## mltG (Endolytic murein transglycosylase) in Bacillus subtilis

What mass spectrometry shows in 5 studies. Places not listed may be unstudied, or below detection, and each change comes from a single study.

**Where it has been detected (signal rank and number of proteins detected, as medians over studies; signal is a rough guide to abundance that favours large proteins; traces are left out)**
• pellicle biofilm [rank 1000 of 2500 (1 study)]
• cultured cells [rank 850 of 1800 (4 studies, 770 to 1000)]

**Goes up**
• ymcA deletion vs wild type, late exponential phase, in Bacillus subtilis 168 cells grown in LB: 2.2× (n=4)
• ymcA deletion vs (p)ppGpp0 parent, late exponential phase, in Bacillus subtilis 168 cells grown in LB: 1.9× (n=4)